## ino80, Chromatin-remodeling ATPase INO80, Schizosaccharomyces pombe

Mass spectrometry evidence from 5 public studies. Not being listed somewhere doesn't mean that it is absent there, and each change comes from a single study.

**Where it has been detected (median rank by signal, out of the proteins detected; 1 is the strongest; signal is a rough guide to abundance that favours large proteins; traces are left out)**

cultured cells; #1400 of 3600 (1 study)

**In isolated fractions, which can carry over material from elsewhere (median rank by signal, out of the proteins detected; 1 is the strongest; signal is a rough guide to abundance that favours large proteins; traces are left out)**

cultured cells, culture medium; #730 of 2800 (1 study)

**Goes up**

phosphate-free medium for 24 h vs before starvation — Schizosaccharomyces pombe whole-cell lysates — 1.3x

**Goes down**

thiamine (3 h, slp1 repression) vs no thiamine (3 h) — fission yeast p41-nmt1:slp1 cells grown in EMM — 1.7x (n=4)
thiamine (4 h, slp1 repression) vs 0 h — fission yeast p41-nmt1:slp1 cells grown in EMM — 1.6x (n=4)
thiamine (6 h, slp1 repression) vs 0 h — fission yeast p41-nmt1:slp1 cells grown in EMM — 1.6x (n=4)

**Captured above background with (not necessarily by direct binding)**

GFP-CENP-A (Cnp1) pull-down vs untagged control — anti-GFP pull-downs of MNase-solubilized chromatin from fission yeast cells — 87x (n=4)
Hap2-GFP pull-down vs untagged control — anti-GFP pull-downs from fission yeast cells — 41000x (n=3)
Ino80-3HA pull-down vs untagged control — anti-HA pull-downs from fission yeast cells — quantified only in Ino80-HA bait (n=3)